Title: Znf703, Zinc finger protein 703 in Mus musculus [P0CL69]

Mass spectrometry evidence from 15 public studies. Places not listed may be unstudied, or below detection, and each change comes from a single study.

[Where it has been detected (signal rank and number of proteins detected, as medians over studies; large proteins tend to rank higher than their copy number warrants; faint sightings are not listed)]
- hematopoietic progenitor cells; #4300 of 6600 (1 study)
- cerebral cortex; #4300 of 6300 (1 study)
- microglia; #4600 of 7000 (1 study)
- embryonic fibroblasts; #5600 of 8200 (3 studies, 4600 to 5700)
- lung; #6200 of 9400 (2 studies, 5700 to 6700)

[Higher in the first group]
- primary CD4+ T cells from mice transduced with a Foxk1 vector vs primary CD4+ T cells from mice transduced with an empty vector | FOXK1 overexpression vs empty vector, both activated with CD3/CD28 for 48 h | 1.9x (n=4)
- primary CD4+ T cells from mice transduced with an empty vector | CD3/CD28 activation for 24 h vs non-stimulated, empty vector | 2.3x (n=4)
- primary CD4+ T cells from mice transduced with an empty vector | CD3/CD28 activation for 48 h vs non-stimulated, empty vector | 2.6x (n=4)
- CD8+ T cells from wild-type mice | CD3/CD28 stimulation for 48 h vs not stimulated, Foxk1 knockout | quantified only in KO 48 h (n=4)
- cultured mouse keratinocytes co-cultured with dermal fibroblasts | Foxn1 overexpression vs GFP control, both in hypoxia | 1.6x

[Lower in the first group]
- mouse EPP2 pancreatic cancer cells with doxycycline-induced Cas9 | Elp3 knockout vs control, both DMSO | 1.8x (n=5)

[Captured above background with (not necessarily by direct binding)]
- streptavidin pull-downs from mouse gastruloids expressing a p300 proximity-labelling fusion | biotin-labelled p300 proximity pull-down vs no-biotin control | 2.2x (n=3)

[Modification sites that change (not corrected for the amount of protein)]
- S231 phosphorylation (P0CL69): cortex of 4-6 week-old mice | TrkC D240A;D242A knock-in vs wild type | 1.8x lower (n=4)
- S231 phosphorylation (P0CL69): hippocampus of adult male C57BL/6N mice | pilocarpine-induced status epilepticus vs mock treatment, both 24 h after, diazepam given to both | 2.3x higher (n=4)
- S235 phosphorylation (P0CL69): hippocampus of adult male C57BL/6N mice | pilocarpine-induced status epilepticus vs mock treatment, both 24 h after, diazepam given to both | 2.4x higher (n=4)
- S257 phosphorylation (P0CL69): hippocampus of adult male C57BL/6N mice | pilocarpine-induced status epilepticus vs mock treatment, both 24 h after, diazepam given to both | 2.1x higher (n=4)